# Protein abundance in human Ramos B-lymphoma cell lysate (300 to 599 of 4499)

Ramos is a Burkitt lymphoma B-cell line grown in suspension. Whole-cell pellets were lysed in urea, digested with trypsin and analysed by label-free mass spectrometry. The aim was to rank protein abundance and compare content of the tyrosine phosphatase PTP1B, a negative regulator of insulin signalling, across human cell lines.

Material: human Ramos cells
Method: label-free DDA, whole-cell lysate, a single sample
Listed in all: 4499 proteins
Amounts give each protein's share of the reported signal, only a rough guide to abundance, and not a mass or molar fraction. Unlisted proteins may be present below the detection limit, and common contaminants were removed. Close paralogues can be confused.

300. TAF15 (TATA-binding protein-associated factor 2N) — 610 ppm
301. LAP3 (Cytosol aminopeptidase) — 610 ppm
302. RHOA (Transforming protein RhoA) — 610 ppm
303. RPS20 (Small ribosomal subunit protein uS10) — 600 ppm
304. IARS1 (Isoleucine--tRNA ligase, cytoplasmic) — 600 ppm
305. RUVBL2 (RuvB-like 2) — 590 ppm
306. BTF3 (Transcription factor BTF3) — 590 ppm
307. PSMB3 (Proteasome subunit beta type-3) — 590 ppm
308. SRSF3 (Serine/arginine-rich splicing factor 3) — 590 ppm
309. EIF2S3 (Eukaryotic translation initiation factor 2 subunit 3) — 590 ppm
310. PRKDC (DNA-dependent protein kinase catalytic subunit) — 580 ppm
311. ARPC2 (Actin-related protein 2/3 complex subunit 2) — 570 ppm
312. ST13 (Hsc70-interacting protein) — 570 ppm
313. ERH (Enhancer of rudimentary homolog) — 570 ppm
314. SARS1 (Serine--tRNA ligase, cytoplasmic) — 570 ppm
315. MTHFD1 (C-1-tetrahydrofolate synthase, cytoplasmic) — 570 ppm
316. APRT (Adenine phosphoribosyltransferase) — 570 ppm
317. RPL8 (Large ribosomal subunit protein uL2) — 570 ppm
318. CBX3 (Chromobox protein homolog 3) — 560 ppm
319. SF3B3 (Splicing factor 3B subunit 3) — 560 ppm
320. PRPF19 (Pre-mRNA-processing factor 19) — 560 ppm
321. AKR1B1 (Aldo-keto reductase family 1 member B1) — 560 ppm
322. MCM2 (DNA replication licensing factor MCM2) — 560 ppm
323. SNRPA1 (U2 small nuclear ribonucleoprotein A') — 560 ppm
324. AK2 (Adenylate kinase 2, mitochondrial) — 560 ppm
325. MARS1 (Methionine--tRNA ligase, cytoplasmic) — 550 ppm
326. RANBP1 (Ran-specific GTPase-activating protein) — 550 ppm
327. GLO1 (Lactoylglutathione lyase) — 550 ppm
328. SRM (Spermidine synthase) — 550 ppm
329. RPL19 (Large ribosomal subunit protein eL19) — 540 ppm
330. GANAB (Neutral alpha-glucosidase AB) — 540 ppm
331. RPL28 (Large ribosomal subunit protein eL28) — 530 ppm
332. RAB1A (Ras-related protein Rab-1A) — 530 ppm
333. EPRS1 (Bifunctional glutamate/proline--tRNA ligase) — 530 ppm
334. TCEA1 (Transcription elongation factor A protein 1) — 530 ppm
335. ERP29 (Endoplasmic reticulum resident protein 29) — 530 ppm
336. G3BP1 (Ras GTPase-activating protein-binding protein 1) — 530 ppm
337. CAP1 (Adenylyl cyclase-associated protein 1) — 530 ppm
338. ACADM (Medium-chain specific acyl-CoA dehydrogenase, mitochondrial) — 520 ppm
339. OLA1 (Obg-like ATPase 1) — 520 ppm
340. RBM3 (RNA-binding protein 3) — 520 ppm
341. LTA4H (Leukotriene A-4 hydrolase) — 520 ppm
342. RPS15 (Small ribosomal subunit protein uS19) — 520 ppm
343. CDC42 (Cell division control protein 42 homolog) — 520 ppm
344. CAND1 (Cullin-associated NEDD8-dissociated protein 1) — 510 ppm
345. PSMC5 (26S proteasome regulatory subunit 8) — 510 ppm
346. PARP1 (Poly [ADP-ribose] polymerase 1) — 510 ppm
347. ARPC3 (Actin-related protein 2/3 complex subunit 3) — 510 ppm
348. HDGF (Hepatoma-derived growth factor) — 510 ppm
349. WDR1 (WD repeat-containing protein 1) — 510 ppm
350. UBA2 (SUMO-activating enzyme subunit 2) — 510 ppm
351. MAT2A (S-adenosylmethionine synthase isoform type-2) — 500 ppm
352. PSMC3 (26S proteasome regulatory subunit 6A) — 500 ppm
353. CAPRIN1 (Caprin-1) — 500 ppm
354. PPP2R1A (Serine/threonine-protein phosphatase 2A 65 kDa regulatory subunit A alpha isoform) — 490 ppm
355. CAPZB (F-actin-capping protein subunit beta) — 490 ppm
356. RPS27L (Ribosomal protein eS27-like) — 490 ppm
357. HYOU1 (Hypoxia up-regulated protein 1) — 490 ppm
358. NAP1L4 (Nucleosome assembly protein 1-like 4) — 490 ppm
359. ABCE1 (ATP-binding cassette sub-family E member 1) — 490 ppm
360. SEPTIN6 (Septin-6) — 480 ppm
361. UBE2L3 (Ubiquitin-conjugating enzyme E2 L3) — 480 ppm
362. ACAT2 (Acetyl-CoA acetyltransferase, cytosolic) — 480 ppm
363. EIF2S1 (Eukaryotic translation initiation factor 2 subunit 1) — 480 ppm
364. EIF2S2 (Eukaryotic translation initiation factor 2 subunit 2) — 480 ppm
365. CLIC4 (Chloride intracellular channel protein 4) — 470 ppm
366. LRRC59 (Leucine-rich repeat-containing protein 59) — 470 ppm
367. ESD (S-formylglutathione hydrolase) — 470 ppm
368. VARS1 (Valine--tRNA ligase) — 460 ppm
369. DEK (Protein DEK) — 460 ppm
370. CACYBP (Calcyclin-binding protein) — 460 ppm
371. ARPC1B (Actin-related protein 2/3 complex subunit 1B) — 460 ppm
372. EIF5 (Eukaryotic translation initiation factor 5) — 460 ppm
373. NPEPPS (Puromycin-sensitive aminopeptidase) — 460 ppm
374. HLA-A (HLA class I histocompatibility antigen, A alpha chain) — 460 ppm
375. PSMC2 (26S proteasome regulatory subunit 7) — 450 ppm
376. UBE2N (Ubiquitin-conjugating enzyme E2 N) — 450 ppm
377. SEPTIN2 (Septin-2) — 450 ppm
378. USP14 (Ubiquitin carboxyl-terminal hydrolase 14) — 450 ppm
379. PRDX3 (Thioredoxin-dependent peroxide reductase, mitochondrial) — 450 ppm
380. LARS1 (Leucine--tRNA ligase, cytoplasmic) — 450 ppm
381. SRSF9 (Serine/arginine-rich splicing factor 9) — 450 ppm
382. KARS1 (Lysine--tRNA ligase) — 450 ppm
383. EIF4A3 (Eukaryotic initiation factor 4A-III) — 450 ppm
384. LASP1 (LIM and SH3 domain protein 1) — 440 ppm
385. DHX15 (ATP-dependent RNA helicase DHX15) — 440 ppm
386. EIF3A (Eukaryotic translation initiation factor 3 subunit A) — 440 ppm
387. SSBP1 (Single-stranded DNA-binding protein, mitochondrial) — 440 ppm
388. TPD52 (Tumor protein D52) — 440 ppm
389. MRPL12 (Large ribosomal subunit protein bL12m) — 440 ppm
390. ALDOC (Fructose-bisphosphate aldolase C) — 440 ppm
391. PSMD11 (26S proteasome non-ATPase regulatory subunit 11) — 440 ppm
392. RAP1A (Ras-related protein Rap-1A) — 440 ppm
393. EIF3F (Eukaryotic translation initiation factor 3 subunit F) — 440 ppm
394. MAP4 (Microtubule-associated protein 4) — 440 ppm
395. STRAP (Serine-threonine kinase receptor-associated protein) — 430 ppm
396. NUDT5 (ADP-sugar pyrophosphatase) — 430 ppm
397. PLCG2 (1-phosphatidylinositol 4,5-bisphosphate phosphodiesterase gamma-2) — 430 ppm
398. EIF3B (Eukaryotic translation initiation factor 3 subunit B) — 430 ppm
399. ETF1 (Eukaryotic peptide chain release factor subunit 1) — 430 ppm
400. SAFB (Scaffold attachment factor B1) — 430 ppm
401. CYCS (Cytochrome c) — 420 ppm
402. PSMD1 (26S proteasome non-ATPase regulatory subunit 1) — 420 ppm
403. U2AF1L5 (Splicing factor U2AF 35 kDa subunit-like protein) — 420 ppm
404. PSME2 (Proteasome activator complex subunit 2) — 420 ppm
405. PPP2CA (Serine/threonine-protein phosphatase 2A catalytic subunit alpha isoform) — 420 ppm
406. PCK2 (Phosphoenolpyruvate carboxykinase [GTP], mitochondrial) — 420 ppm
407. SERPINB9 (Serpin B9) — 420 ppm
408. ETFA (Electron transfer flavoprotein subunit alpha, mitochondrial) — 410 ppm
409. KPNA2 (Importin subunit alpha-1) — 410 ppm
410. PSMD3 (26S proteasome non-ATPase regulatory subunit 3) — 410 ppm
411. ACTL6A (Actin-like protein 6A) — 400 ppm
412. LYPLA1 (Acyl-protein thioesterase 1) — 400 ppm
413. CDK1 (Cyclin-dependent kinase 1) — 400 ppm
414. UBE2V2 (Ubiquitin-conjugating enzyme E2 variant 2) — 400 ppm
415. PSMB2 (Proteasome subunit beta type-2) — 400 ppm
416. EIF6 (Eukaryotic translation initiation factor 6) — 390 ppm
417. CPNE3 (Copine-3) — 390 ppm
418. UCHL3 (Ubiquitin carboxyl-terminal hydrolase isozyme L3) — 390 ppm
419. DSTN (Destrin) — 390 ppm
420. IMPDH2 (Inosine-5'-monophosphate dehydrogenase 2) — 390 ppm
421. DDX3X (ATP-dependent RNA helicase DDX3X) — 390 ppm
422. PUF60 (Poly(U)-binding-splicing factor PUF60) — 390 ppm
423. PSMD2 (26S proteasome non-ATPase regulatory subunit 2) — 390 ppm
424. NUDT21 (Cleavage and polyadenylation specificity factor subunit 5) — 390 ppm
425. PABPN1 (Polyadenylate-binding protein 2) — 390 ppm
426. HINT1 (Adenosine 5'-monophosphoramidase HINT1) — 390 ppm
427. PDCD5 (Programmed cell death protein 5) — 390 ppm
428. DDX46 (Probable ATP-dependent RNA helicase DDX46) — 390 ppm
429. HSPA1A (Heat shock 70 kDa protein 1A) — 390 ppm
430. HAT1 (Histone acetyltransferase type B catalytic subunit) — 380 ppm
431. EIF4G1 (Eukaryotic translation initiation factor 4 gamma 1) — 380 ppm
432. UGP2 (UTP--glucose-1-phosphate uridylyltransferase) — 380 ppm
433. RAD23B (UV excision repair protein RAD23 homolog B) — 380 ppm
434. KHDRBS1 (KH domain-containing, RNA-binding, signal transduction-associated protein 1) — 380 ppm
435. DDX17 (Probable ATP-dependent RNA helicase DDX17) — 380 ppm
436. UBE2I (SUMO-conjugating enzyme UBC9) — 380 ppm
437. LRPPRC (Leucine-rich PPR motif-containing protein, mitochondrial) — 380 ppm
438. SNRPA (U1 small nuclear ribonucleoprotein A) — 380 ppm
439. CSE1L (Exportin-2) — 380 ppm
440. FARSB (Phenylalanine--tRNA ligase beta subunit) — 380 ppm
441. PSMC1 (26S proteasome regulatory subunit 4) — 370 ppm
442. DDX39B (Spliceosome RNA helicase DDX39B) — 370 ppm
443. DCK (Deoxycytidine kinase) — 370 ppm
444. ADSS2 (Adenylosuccinate synthetase isozyme 2) — 370 ppm
445. PRKCSH (Glucosidase 2 subunit beta) — 370 ppm
446. CIRBP (Cold-inducible RNA-binding protein) — 370 ppm
447. NAA15 (N-alpha-acetyltransferase 15, NatA auxiliary subunit) — 370 ppm
448. RAB7A (Ras-related protein Rab-7a) — 370 ppm
449. ACO2 (Aconitate hydratase, mitochondrial) — 370 ppm
450. HNRNPUL2 (Heterogeneous nuclear ribonucleoprotein U-like protein 2) — 370 ppm
451. RARS1 (Arginine--tRNA ligase, cytoplasmic) — 370 ppm
452. RAC1 (Ras-related C3 botulinum toxin substrate 1) — 370 ppm
453. CAD (Multifunctional protein CAD) — 370 ppm
454. PCMT1 (Protein-L-isoaspartate(D-aspartate) O-methyltransferase) — 370 ppm
455. NANS (N-acetylneuraminate-9-phosphate synthase) — 370 ppm
456. ANXA2 (Annexin A2) — 370 ppm
457. SEPHS1 (Selenide, water dikinase 1) — 360 ppm
458. MYL12B (Myosin regulatory light chain 12B) — 360 ppm
459. NUTF2 (Nuclear transport factor 2) — 360 ppm
460. RTCB (RNA-splicing ligase RtcB homolog) — 360 ppm
461. ECH1 (Delta(3,5)-Delta(2,4)-dienoyl-CoA isomerase, mitochondrial) — 360 ppm
462. SEPTIN9 (Septin-9) — 360 ppm
463. VDAC2 (Non-selective voltage-gated ion channel VDAC2) — 360 ppm
464. LMNB1 (Lamin-B1) — 360 ppm
465. TPM3 (Tropomyosin alpha-3 chain) — 360 ppm
466. TMPO (Lamina-associated polypeptide 2, isoform alpha) — 360 ppm
467. FARSA (Phenylalanine--tRNA ligase alpha subunit) — 350 ppm
468. DDX1 (ATP-dependent RNA helicase DDX1) — 350 ppm
469. PSMD4 (26S proteasome non-ATPase regulatory subunit 4) — 350 ppm
470. EFTUD2 (116 kDa U5 small nuclear ribonucleoprotein component) — 350 ppm
471. FUS (RNA-binding protein FUS) — 350 ppm
472. CNDP2 (Cytosolic non-specific dipeptidase) — 350 ppm
473. PSMC6 (26S proteasome regulatory subunit 10B) — 350 ppm
474. BUB3 (Mitotic checkpoint protein BUB3) — 350 ppm
475. MSN (Moesin) — 350 ppm
476. TCL1A (T-cell leukemia/lymphoma protein 1A) — 340 ppm
477. H1-2 (Histone H1.2) — 340 ppm
478. SNRNP70 (U1 small nuclear ribonucleoprotein 70 kDa) — 340 ppm
479. FKBP4 (Peptidyl-prolyl cis-trans isomerase FKBP4) — 340 ppm
480. TOP1 (DNA topoisomerase 1) — 340 ppm
481. CSK (Tyrosine-protein kinase CSK) — 340 ppm
482. TARS1 (Threonine--tRNA ligase 1, cytoplasmic) — 340 ppm
483. VDAC1 (Non-selective voltage-gated ion channel VDAC1) — 340 ppm
484. PAK2 (Serine/threonine-protein kinase PAK 2) — 340 ppm
485. HMGB2 (High mobility group protein B2) — 340 ppm
486. NAMPT (Nicotinamide phosphoribosyltransferase) — 330 ppm
487. GMPS (GMP synthase [glutamine-hydrolyzing]) — 330 ppm
488. DNAJA1 (DnaJ homolog subfamily A member 1) — 330 ppm
489. HADH (Hydroxyacyl-coenzyme A dehydrogenase, mitochondrial) — 330 ppm
490. CDC37 (Hsp90 co-chaperone Cdc37) — 330 ppm
491. TBCA (Tubulin-specific chaperone A) — 330 ppm
492. CALU (Calumenin) — 330 ppm
493. ATP5PO (ATP synthase peripheral stalk subunit OSCP, mitochondrial) — 330 ppm
494. RCC1 (Regulator of chromosome condensation) — 330 ppm
495. SF3B1 (Splicing factor 3B subunit 1) — 330 ppm
496. AIMP2 (Aminoacyl tRNA synthase complex-interacting multifunctional protein 2) — 330 ppm
497. PSMB8 (Proteasome subunit beta type-8) — 330 ppm
498. JCHAIN (Immunoglobulin J chain) — 330 ppm
499. IPO5 (Importin-5) — 320 ppm
500. PHB1 (Prohibitin 1) — 320 ppm
501. TTC1 (Tetratricopeptide repeat protein 1) — 320 ppm
502. DAZAP1 (DAZ-associated protein 1) — 320 ppm
503. LONP1 (Lon protease homolog, mitochondrial) — 320 ppm
504. SPTAN1 (Spectrin alpha chain, non-erythrocytic 1) — 320 ppm
505. SNRPG (Small nuclear ribonucleoprotein G) — 320 ppm
506. EIF1 (Eukaryotic translation initiation factor 1) — 320 ppm
507. LSP1 (Lymphocyte-specific protein 1) — 320 ppm
508. EIF3C (Eukaryotic translation initiation factor 3 subunit C) — 320 ppm
509. PSME3 (Proteasome activator complex subunit 3) — 320 ppm
510. FKBP1A (Peptidyl-prolyl cis-trans isomerase FKBP1A) — 320 ppm
511. GLUD1 (Glutamate dehydrogenase 1, mitochondrial) — 320 ppm
512. SF1 (Splicing factor 1) — 310 ppm
513. DBI (Acyl-CoA-binding protein) — 310 ppm
514. YWHAH (14-3-3 protein eta) — 310 ppm
515. ARPC5 (Actin-related protein 2/3 complex subunit 5) — 310 ppm
516. RBM8A (RNA-binding protein 8A) — 310 ppm
517. TXNDC17 (Thioredoxin domain-containing protein 17) — 310 ppm
518. NPM3 (Nucleoplasmin-3) — 310 ppm
519. BPNT1 (3'(2'),5'-bisphosphate nucleotidase 1) — 310 ppm
520. LYAR (Cell growth-regulating nucleolar protein) — 310 ppm
521. GLRX3 (Glutaredoxin-3) — 310 ppm
522. IDI1 (Isopentenyl-diphosphate Delta-isomerase 1) — 310 ppm
523. MRTO4 (mRNA turnover protein 4 homolog) — 310 ppm
524. SRI (Sorcin) — 310 ppm
525. PSMB9 (Proteasome subunit beta type-9) — 310 ppm
526. ME2 (NAD-dependent malic enzyme, mitochondrial) — 310 ppm
527. PSMB6 (Proteasome subunit beta type-6) — 310 ppm
528. TXNL1 (Thioredoxin-like protein 1) — 300 ppm
529. CPSF6 (Cleavage and polyadenylation specificity factor subunit 6) — 300 ppm
530. DNMT1 (DNA (cytosine-5)-methyltransferase 1) — 300 ppm
531. SNRPD1 (Small nuclear ribonucleoprotein Sm D1) — 300 ppm
532. DPYSL2 (Dihydropyrimidinase-related protein 2) — 300 ppm
533. RSL1D1 (Ribosomal L1 domain-containing protein 1) — 300 ppm
534. RAB11B (Ras-related protein Rab-11B) — 300 ppm
535. RBM39 (RNA-binding protein 39) — 300 ppm
536. TMSB4X (Thymosin beta-4) — 300 ppm
537. PSMC4 (26S proteasome regulatory subunit 6B) — 300 ppm
538. ELOC (Elongin-C) — 300 ppm
539. METAP2 (Methionine aminopeptidase 2) — 300 ppm
540. CSDE1 (Cold shock domain-containing protein E1) — 300 ppm
541. SF3B2 (Splicing factor 3B subunit 2) — 300 ppm
542. UBE2D3 (Ubiquitin-conjugating enzyme E2 D3) — 300 ppm
543. LUC7L2 (Putative RNA-binding protein Luc7-like 2) — 300 ppm
544. HCLS1 (Hematopoietic lineage cell-specific protein) — 300 ppm
545. ISG20 (Interferon-stimulated gene 20 kDa protein) — 290 ppm
546. BOLA2 (BolA-like protein 2) — 290 ppm
547. RTRAF (RNA transcription, translation and transport factor protein) — 290 ppm
548. PPM1G (Protein phosphatase 1G) — 290 ppm
549. MTHFD2 (Bifunctional methylenetetrahydrofolate dehydrogenase/cyclohydrolase, mitochondrial) — 290 ppm
550. AKR1A1 (Aldo-keto reductase family 1 member A1) — 290 ppm
551. RPL37A (Large ribosomal subunit protein eL43) — 290 ppm
552. SNRNP200 (U5 small nuclear ribonucleoprotein 200 kDa helicase) — 290 ppm
553. NSUN2 (RNA cytosine C(5)-methyltransferase NSUN2) — 290 ppm
554. DDB1 (DNA damage-binding protein 1) — 290 ppm
555. DDT (D-dopachrome decarboxylase) — 290 ppm
556. SLC1A5 (Neutral amino acid transporter B(0)) — 290 ppm
557. PGLS (6-phosphogluconolactonase) — 290 ppm
558. ABRACL (Costars family protein ABRACL) — 290 ppm
559. TUBB6 (Tubulin beta-6 chain) — 290 ppm
560. GRB2 (Growth factor receptor-bound protein 2) — 290 ppm
561. FEN1 (Flap endonuclease 1) — 290 ppm
562. USP5 (Ubiquitin carboxyl-terminal hydrolase 5) — 280 ppm
563. LSM2 (U6 snRNA-associated Sm-like protein LSm2) — 280 ppm
564. SNRPD2 (Small nuclear ribonucleoprotein Sm D2) — 280 ppm
565. EEF1E1 (Eukaryotic translation elongation factor 1 epsilon-1) — 280 ppm
566. SAE1 (SUMO-activating enzyme subunit 1) — 280 ppm
567. PRMT5 (Protein arginine N-methyltransferase 5) — 280 ppm
568. ADH5 (Alcohol dehydrogenase class-3) — 280 ppm
569. PFAS (Phosphoribosylformylglycinamidine synthase) — 280 ppm
570. TARDBP (TAR DNA-binding protein 43) — 280 ppm
571. SF3A3 (Splicing factor 3A subunit 3) — 280 ppm
572. PABPC4 (Polyadenylate-binding protein 4) — 280 ppm
573. SF3A1 (Splicing factor 3A subunit 1) — 280 ppm
574. UPF1 (Regulator of nonsense transcripts 1) — 280 ppm
575. PGM2 (Phosphopentomutase) — 280 ppm
576. DCTPP1 (dCTP pyrophosphatase 1) — 270 ppm
577. EIF3J (Eukaryotic translation initiation factor 3 subunit J) — 270 ppm
578. GOT1 (Aspartate aminotransferase, cytoplasmic) — 270 ppm
579. GSPT1 (Eukaryotic peptide chain release factor GTP-binding subunit ERF3A) — 270 ppm
580. IDH1 (Isocitrate dehydrogenase [NADP] cytoplasmic) — 270 ppm
581. TRMT112 (Multifunctional methyltransferase subunit TRM112-like protein) — 270 ppm
582. TPP2 (Tripeptidyl-peptidase 2) — 270 ppm
583. AHSA1 (Activator of 90 kDa heat shock protein ATPase homolog 1) — 270 ppm
584. EIF4B (Eukaryotic translation initiation factor 4B) — 270 ppm
585. FKBP2 (Peptidyl-prolyl cis-trans isomerase FKBP2) — 270 ppm
586. PLIN3 (Perilipin-3) — 270 ppm
587. EIF3I (Eukaryotic translation initiation factor 3 subunit I) — 270 ppm
588. PFKP (ATP-dependent 6-phosphofructokinase, platelet type) — 270 ppm
589. EIF3D (Eukaryotic translation initiation factor 3 subunit D) — 270 ppm
590. ERP44 (Endoplasmic reticulum resident protein 44) — 270 ppm
591. GTPBP4 (GTP-binding protein 4) — 270 ppm
592. PSMD13 (26S proteasome non-ATPase regulatory subunit 13) — 270 ppm
593. NOP2 (28S rRNA (cytosine(4447)-C(5))-methyltransferase) — 270 ppm
594. EIF3E (Eukaryotic translation initiation factor 3 subunit E) — 270 ppm
595. H2AC21 (Histone H2A type 2-B) — 270 ppm
596. RBBP7 (Histone-binding protein RBBP7) — 270 ppm
597. TUBA1A (Tubulin alpha-1A chain) — 270 ppm
598. NUDC (Nuclear migration protein nudC) — 270 ppm
599. PSMD12 (26S proteasome non-ATPase regulatory subunit 12) — 270 ppm